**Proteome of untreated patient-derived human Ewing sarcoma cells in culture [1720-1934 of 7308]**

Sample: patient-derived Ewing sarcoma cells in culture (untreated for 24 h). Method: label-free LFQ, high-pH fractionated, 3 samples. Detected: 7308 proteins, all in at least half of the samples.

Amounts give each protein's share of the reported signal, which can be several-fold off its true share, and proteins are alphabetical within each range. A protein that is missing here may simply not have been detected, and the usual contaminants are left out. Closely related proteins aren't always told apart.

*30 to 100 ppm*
* A0A1W2PRB8 (Cofactor required for Sp1 transcriptional activation subunit 6)
* ADNP
* AGPS
* ALDH5A1
* AMPD2
* ANLN
* APIP
* APOBEC3C
* ARF4
* ARFIP1
* ARHGDIB
* ARHGEF2
* ARL1
* ARL3
* ARPC5
* ATG9A
* ATP5IF1
* ATP5ME
* ATP6V0A2
* BCAT2
* BLVRB
* BPNT1
* BPTF
* BSDC1
* C9orf78
* CAB39
* CASP3
* CCAR1
* CDK4
* CDX2
* CEBPZ
* CHMP4B
* CHTOP
* CIP2A
* CLMP
* CMAS
* CMTR1
* CNPY3
* CNTN1
* COPS6
* COPS7B
* CPSF2
* CSTF3
* CTNNBL1
* CTSB
* DCX
* DDRGK1
* DDX47
* DFFA
* DHX36
* DIP2B
* DPP9
* DYNLRB1
* EBNA1BP2
* EIF2B4
* EIF3K
* ELAC2
* ENSA
* ENY2
* EPHA2
* EPS15L1
* ERI3
* EXOC7
* FAF1
* FAM234A
* FKBP8
* GALNT7
* GBP1
* GFM1
* GIGYF2
* GIT2
* GMPR2
* GOLGA1
* GPX1
* GYG2
* H2AX
* HDGFL2
* HDHD5
* HIBCH
* HK1
* HNRNPLL
* HYPK
* ICAM2
* IDH3B
* IK
* ILK
* INTS10
* ISG15
* ISYNA1
* KANK2
* KIAA1671
* KIF2C
* KIFC1
* LGALS8
* LSM12
* MADD
* MANF
* MBNL1/MBNL2
* MEPCE
* MLEC
* MMUT
* MRPL3
* MRPL37
* MRPL39
* MRPL53
* MRPS27
* MT-CO2
* MVD
* MYL1/MYL3
* NDUFA13
* NDUFA8
* NDUFB9
* NECAP1
* NELFB
* NIF3L1
* NIPBL
* NPC1
* NT5E
* NUF2
* NUFIP2
* OGA
* OSBPL8
* P4HA1
* PACSIN2
* PDCD6
* PDPR
* PHLDB2
* PIP4K2C
* PITPNA
* PLP2
* PLXNB2
* PNPT1
* POLR2E
* POLR2H
* PPAN
* PPFIA1
* PPIF
* PPP1R8
* PPP2CB
* PRKAR2A
* PRKCI
* PRP4K
* PRPF40A
* PRPSAP1
* PSME3IP1
* PTCD1
* PTPN23
* RAB3GAP1
* RAB3GAP2
* RAB5B
* RABEP2
* RABL6
* RAD23A
* RBM27
* RCCD1
* RDH11
* RFC4
* RNMT
* RPE
* RRAS
* RRP12
* S100A11
* SEC24C
* SH3BGRL
* SLC16A1
* SLC25A13
* SMARCA1
* SMARCD1
* SNX1
* SRPK1
* STAU1
* STING1
* STRN
* STXBP3
* SUCLA2
* SUCLG2
* TAOK1
* TBRG4
* TJP2
* TK1
* TMX1
* TOM1
* TOP2B
* TPX2
* TRIP13
* TRIT1
* TRMT10C
* TRMT6
* TRRAP
* TSFM
* TSG101
* TSPAN3
* TTYH3
* UBE2Z
* UCHL5
* UFD1
* USP13
* USP47
* USP48
* VAC14
* VANGL1
* VPS16
* VPS18
* VPS35L
* VTA1
* WASHC2A
* WDR33
* WDR36
* WDR43
* WDR82
* WLS
* XPNPEP1
* XRCC1
* ZC3H4
* ZPR1